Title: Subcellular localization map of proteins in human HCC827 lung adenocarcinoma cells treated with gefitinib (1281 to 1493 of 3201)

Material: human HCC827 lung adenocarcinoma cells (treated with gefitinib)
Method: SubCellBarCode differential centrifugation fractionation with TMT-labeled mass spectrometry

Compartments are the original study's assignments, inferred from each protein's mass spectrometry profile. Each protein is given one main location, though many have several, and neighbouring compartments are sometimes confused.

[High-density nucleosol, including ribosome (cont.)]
RBM42 (RNA-binding protein 42) [Q9BTD8]; RBM47 (RNA-binding protein 47) [A0AV96]; RBM7 (RNA-binding protein 7) [Q9Y580]; RBMS1 (RNA-binding motif, single-stranded-interacting protein 1) [P29558]; RBMS2 (RNA-binding motif, single-stranded-interacting protein 2) [Q15434]; RBMX2 (RNA-binding motif protein, X-linked 2) [Q9Y388]; RC3H2 (Roquin-2) [Q9HBD1]; RECQL4 (ATP-dependent DNA helicase Q4) [O94761]; RECQL5 (ATP-dependent DNA helicase Q5) [O94762]; REST (RE1-silencing transcription factor) [Q13127]; RFC1 (Replication factor C subunit 1) [P35251]; RFC3 (Replication factor C subunit 3) [P40938]; RFC4 (Replication factor C subunit 4) [P35249]; RNPC3 (RNA-binding region-containing protein 3) [Q96LT9]; RPL10 (Large ribosomal subunit protein uL16) [P27635]; RPL10A (Large ribosomal subunit protein uL1) [P62906]; RPL11 (Large ribosomal subunit protein uL5) [P62913]; RPL12 (Large ribosomal subunit protein uL11) [P30050]; RPL13 (Large ribosomal subunit protein eL13) [P26373]; RPL13A (Large ribosomal subunit protein uL13) [P40429]; RPL14 (Large ribosomal subunit protein eL14) [P50914].
RPL15 (Large ribosomal subunit protein eL15) [P61313]; RPL18 (Large ribosomal subunit protein eL18) [Q07020]; RPL18A (Large ribosomal subunit protein eL20) [Q02543]; RPL19 (Large ribosomal subunit protein eL19) [P84098]; RPL21 (Large ribosomal subunit protein eL21) [P46778]; RPL22 (Large ribosomal subunit protein eL22) [P35268]; RPL22L1 (Ribosomal protein eL22-like) [Q6P5R6]; RPL23A (Large ribosomal subunit protein uL23) [P62750]; RPL24 (Large ribosomal subunit protein eL24) [P83731]; RPL26 (Large ribosomal subunit protein uL24) [P61254]; RPL26L1 (Ribosomal protein uL24-like) [Q9UNX3]; RPL27 (Large ribosomal subunit protein eL27) [P61353]; RPL27A (Large ribosomal subunit protein uL15) [P46776]; RPL28 (Large ribosomal subunit protein eL28) [P46779]; RPL29 (Large ribosomal subunit protein eL29) [P47914]; RPL3 (Large ribosomal subunit protein uL3) [P39023]; RPL30 (Large ribosomal subunit protein eL30) [P62888]; RPL31 (Large ribosomal subunit protein eL31) [P62899]; RPL32 (Large ribosomal subunit protein eL32) [P62910]; RPL34 (Large ribosomal subunit protein eL34) [P49207]; RPL35 (Large ribosomal subunit protein uL29) [P42766].
RPL35A (Large ribosomal subunit protein eL33) [P18077]; RPL36 (Large ribosomal subunit protein eL36) [Q9Y3U8]; RPL36AL (Ribosomal protein eL42-like) [Q969Q0]; RPL37 (Large ribosomal subunit protein eL37) [P61927]; RPL37A (Large ribosomal subunit protein eL43) [P61513]; RPL3L (Ribosomal protein uL3-like) [Q92901]; RPL4 (Large ribosomal subunit protein uL4) [P36578]; RPL5 (Large ribosomal subunit protein uL18) [P46777]; RPL6 (Large ribosomal subunit protein eL6) [Q02878]; RPL7 (Large ribosomal subunit protein uL30) [P18124]; RPL7A (Large ribosomal subunit protein eL8) [P62424]; RPL8 (Large ribosomal subunit protein uL2) [P62917]; RPLP0 (Large ribosomal subunit protein uL10) [P05388]; RPLP2 (Large ribosomal subunit protein P2) [P05387]; RPP25 (Ribonuclease P protein subunit p25) [Q9BUL9]; RPP25L (Ribonuclease P protein subunit p25-like protein) [Q8N5L8]; RPP30 (Ribonuclease P protein subunit p30) [P78346]; RPP40 (Ribonuclease P protein subunit p40) [O75818]; RPS10 (Small ribosomal subunit protein eS10) [P46783]; RPS11 (Small ribosomal subunit protein uS17) [P62280]; RPS13 (Small ribosomal subunit protein uS15) [P62277].
RPS14 (Small ribosomal subunit protein uS11) [P62263]; RPS15 (Small ribosomal subunit protein uS19) [P62841]; RPS16 (Small ribosomal subunit protein uS9) [P62249]; RPS18 (Small ribosomal subunit protein uS13) [P62269]; RPS2 (Small ribosomal subunit protein uS5) [P15880]; RPS20 (Small ribosomal subunit protein uS10) [P60866]; RPS23 (Small ribosomal subunit protein uS12) [P62266]; RPS24 (Small ribosomal subunit protein eS24) [P62847]; RPS26 (Small ribosomal subunit protein eS26) [P62854]; RPS27A (Ubiquitin-ribosomal protein eS31 fusion protein) [P62979]; RPS28 (Small ribosomal subunit protein eS28) [P62857]; RPS3A (Small ribosomal subunit protein eS1) [P61247]; RPS4X (Small ribosomal subunit protein eS4, X isoform) [P62701]; RPS5 (Small ribosomal subunit protein uS7) [P46782]; RPS6 (Small ribosomal subunit protein eS6) [P62753]; RPS7 (Small ribosomal subunit protein eS7) [P62081]; RPS8 (Small ribosomal subunit protein eS8) [P62241]; RSBN1 (Lysine-specific demethylase 9) [Q5VWQ0]; RSBN1L (Lysine-specific demethylase RSBN1L) [Q6PCB5]; SAP30 (Histone deacetylase complex subunit SAP30) [O75446]; SART1 (U4/U6.U5 tri-snRNP-associated protein 1) [O43290].
SECISBP2 (Selenocysteine insertion sequence-binding protein 2) [Q96T21]; SECISBP2L (Selenocysteine insertion sequence-binding protein 2-like) [Q93073]; SETX (Probable helicase senataxin) [Q7Z333]; SHPRH (E3 ubiquitin-protein ligase SHPRH) [Q149N8]; SIN3A (Paired amphipathic helix protein Sin3a) [Q96ST3]; SNRNP200 (U5 small nuclear ribonucleoprotein 200 kDa helicase) [O75643]; SNRNP27 (U4/U6.U5 small nuclear ribonucleoprotein 27 kDa protein) [Q8WVK2]; SNRNP35 (U11/U12 small nuclear ribonucleoprotein 35 kDa protein) [Q16560]; SNRPF (Small nuclear ribonucleoprotein F) [P62306]; SPATS2 (Spermatogenesis-associated serine-rich protein 2) [Q86XZ4]; SPATS2L (SPATS2-like protein) [Q9NUQ6]; SPTY2D1 (Protein SPT2 homolog) [Q68D10]; SRBD1 (S1 RNA-binding domain-containing protein 1) [Q8N5C6]; SRPK1 (SRSF protein kinase 1) [Q96SB4]; SRPK2 (SRSF protein kinase 2) [P78362]; SRSF1 (Serine/arginine-rich splicing factor 1) [Q07955]; SRSF3 (Serine/arginine-rich splicing factor 3) [P84103]; SRSF4 (Serine/arginine-rich splicing factor 4) [Q08170]; SRSF5 (Serine/arginine-rich splicing factor 5) [Q13243]; SRSF6 (Serine/arginine-rich splicing factor 6) [Q13247]; SS18L2 (SS18-like protein 2) [Q9UHA2].
STAU1 (Double-stranded RNA-binding protein Staufen homolog 1) [O95793]; STAU2 (Double-stranded RNA-binding protein Staufen homolog 2) [Q9NUL3]; SUPT20H (Transcription factor SPT20 homolog) [Q8NEM7]; SYNCRIP (Heterogeneous nuclear ribonucleoprotein Q) [O60506]; TADA2B (Transcriptional adapter 2-beta) [Q86TJ2]; TADA3 (Transcriptional adapter 3) [O75528]; TAF1A (TATA box-binding protein-associated factor RNA polymerase I subunit A) [Q15573]; TAF1B (TATA box-binding protein-associated factor RNA polymerase I subunit B) [Q53T94]; TAF1C (TATA box-binding protein-associated factor RNA polymerase I subunit C) [Q15572]; TAF5L (TAF5-like RNA polymerase II p300/CBP-associated factor-associated factor 65 kDa subunit 5L) [O75529]; TAF6L (TAF6-like RNA polymerase II p300/CBP-associated factor-associated factor 65 kDa subunit 6L) [Q9Y6J9]; TARBP2 (RISC-loading complex subunit TARBP2) [Q15633]; TASP1 (Threonine aspartase 1) [Q9H6P5]; TBRG1 (Transforming growth factor beta regulator 1) [Q3YBR2]; TDRD3 (Tudor domain-containing protein 3) [Q9H7E2]; TERF1 (Telomeric repeat-binding factor 1) [P54274]; THAP11 (THAP domain-containing protein 11) [Q96EK4]; THOC5 (THO complex subunit 5) [Q13769]; THOC6 (THO complex subunit 6) [Q86W42]; THOC7 (THO complex subunit 7) [Q6I9Y2]; THRAP3 (Thyroid hormone receptor-associated protein 3) [Q9Y2W1].
TICRR (Treslin) [Q7Z2Z1]; TIGD1 (Tigger transposable element-derived protein 1) [Q96MW7]; TLN2 (Talin-2) [Q9Y4G6]; TNRC6A (Trinucleotide repeat-containing gene 6A protein) [Q8NDV7]; TOE1 (Target of EGR1 protein 1) [Q96GM8]; TOP1 (DNA topoisomerase 1) [P11387]; TOP3B (DNA topoisomerase 3-beta-1) [O95985]; TRIM56 (E3 ubiquitin-protein ligase TRIM56) [Q9BRZ2]; TRIP12 (E3 ubiquitin-protein ligase TRIP12) [Q14669]; TRMT1L (tRNA (guanine(27)-N(2))-dimethyltransferase) [Q7Z2T5]; TRMT2A (tRNA (uracil-5-)-methyltransferase homolog A) [Q8IZ69]; TRMT6 (tRNA (adenine(58)-N(1))-methyltransferase non-catalytic subunit TRM6) [Q9UJA5]; TRMT61A (tRNA (adenine(58)-N(1))-methyltransferase catalytic subunit TRMT61A) [Q96FX7]; TRRAP (Transformation/transcription domain-associated protein) [Q9Y4A5]; TSPYL1 (Testis-specific Y-encoded-like protein 1) [Q9H0U9]; TXNL4A (Thioredoxin-like protein 4A) [P83876]; UPF3B (Regulator of nonsense transcripts 3B) [Q9BZI7]; USP39 (Ubiquitin carboxyl-terminal hydrolase 39) [Q53GS9]; WDR25 (WD repeat-containing protein 25) [Q64LD2]; WDR5 (WD repeat-containing protein 5) [P61964]; WDR76 (WD repeat-containing protein 76) [Q9H967].
WRN (Bifunctional 3'-5' exonuclease/ATP-dependent helicase WRN) [Q14191]; XRCC6 (X-ray repair cross-complementing protein 6) [P12956]; YBX3 (Y-box-binding protein 3) [P16989]; YTHDC2 (3'-5' RNA helicase YTHDC2) [Q9H6S0]; YTHDF1 (YTH domain-containing family protein 1) [Q9BYJ9]; ZBTB21 (Zinc finger and BTB domain-containing protein 21) [Q9ULJ3]; ZBTB24 (Zinc finger and BTB domain-containing protein 24) [O43167]; ZBTB48 (Zinc finger and BTB domain-containing protein 48) [P10074]; ZBTB7A (Zinc finger and BTB domain-containing protein 7A) [O95365]; ZC3H4 (Zinc finger CCCH domain-containing protein 4) [Q9UPT8]; ZC3H7B (Zinc finger CCCH domain-containing protein 7B) [Q9UGR2]; ZC3H8 (Zinc finger CCCH domain-containing protein 8) [Q8N5P1]; ZC3HAV1 (Zinc finger CCCH-type antiviral protein 1) [Q7Z2W4]; ZCCHC17 (Zinc finger CCHC domain-containing protein 17) [Q9NP64]; ZCCHC3 (Zinc finger CCHC domain-containing protein 3) [Q9NUD5]; ZCCHC4 (rRNA N(6)-adenosine-methyltransferase ZCCHC4) [Q9H5U6]; ZCCHC8 (Zinc finger CCHC domain-containing protein 8) [Q6NZY4]; ZCRB1 (Zinc finger CCHC-type and RNA-binding motif-containing protein 1) [Q8TBF4]; ZFAT (Zinc finger protein ZFAT) [Q9P243]; ZFC3H1 (Zinc finger C3H1 domain-containing protein) [O60293]; ZFP64 (Zinc finger protein 64) [Q9NTW7].
ZKSCAN4 (Zinc finger protein with KRAB and SCAN domains 4) [Q969J2]; ZKSCAN8 (Zinc finger protein with KRAB and SCAN domains 8) [Q15776]; ZMAT5 (Zinc finger matrin-type protein 5) [Q9UDW3]; ZNF101 (Zinc finger protein 101) [Q8IZC7]; ZNF142 (Zinc finger protein 142) [P52746]; ZNF184 (Zinc finger protein 184) [Q99676]; ZNF189 (Zinc finger protein 189) [O75820]; ZNF22 (Zinc finger protein 22) [P17026]; ZNF274 (Neurotrophin receptor-interacting factor homolog) [Q96GC6]; ZNF276 (Zinc finger protein 276) [Q8N554]; ZNF28 (Zinc finger protein 28) [P17035]; ZNF335 (Zinc finger protein 335) [Q9H4Z2]; ZNF346 (Zinc finger protein 346) [Q9UL40]; ZNF358 (Zinc finger protein 358) [Q9NW07]; ZNF385A (Zinc finger protein 385A) [Q96PM9]; ZNF407 (Zinc finger protein 407) [Q9C0G0]; ZNF48 (Zinc finger protein 48) [Q96MX3]; ZNF496 (Zinc finger protein 496) [Q96IT1]; ZNF574 (Zinc finger protein 574) [Q6ZN55]; ZNF592 (Zinc finger protein 592) [Q92610]; ZNF593 (Zinc finger protein 593) [O00488].
ZNF629 (Zinc finger protein 629) [Q9UEG4]; ZNF652 (Zinc finger protein 652) [Q9Y2D9]; ZNF668 (Zinc finger protein 668) [Q96K58]; ZNF689 (Zinc finger protein 689) [Q96CS4]; ZNF7 (Zinc finger protein 7) [P17097]; ZNF707 (Zinc finger protein 707) [Q96C28]; ZNF710 (Zinc finger protein 710) [Q8N1W2]; ZNF746 (Zinc finger protein 746) [Q6NUN9]; ZNF768 (Zinc finger protein 768) [Q9H5H4]; ZNF770 (Zinc finger protein 770) [Q6IQ21]; ZNF771 (Zinc finger protein 771) [Q7L3S4]; ZNF777 (Zinc finger protein 777) [Q9ULD5]; ZNF787 (Zinc finger protein 787) [Q6DD87]; ZNF800 (Zinc finger protein 800) [Q2TB10]; ZNHIT3 (Zinc finger HIT domain-containing protein 3) [Q15649]; ZNHIT6 (Box C/D snoRNA protein 1) [Q9NWK9]; ZSCAN21 (Zinc finger and SCAN domain-containing protein 21) [Q9Y5A6]; ZSCAN25 (Zinc finger and SCAN domain-containing protein 25) [Q6NSZ9]; ZSCAN29 (Zinc finger and SCAN domain-containing protein 29) [Q8IWY8]; ZXDC (Zinc finger protein ZXDC) [Q2QGD7].

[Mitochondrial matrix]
AARS2 (Alanine--tRNA ligase, mitochondrial) [Q5JTZ9]; AASS (Alpha-aminoadipic semialdehyde synthase, mitochondrial) [Q9UDR5]; ABAT (4-aminobutyrate aminotransferase, mitochondrial) [P80404]; ABHD10 (Palmitoyl-protein thioesterase ABHD10, mitochondrial) [Q9NUJ1].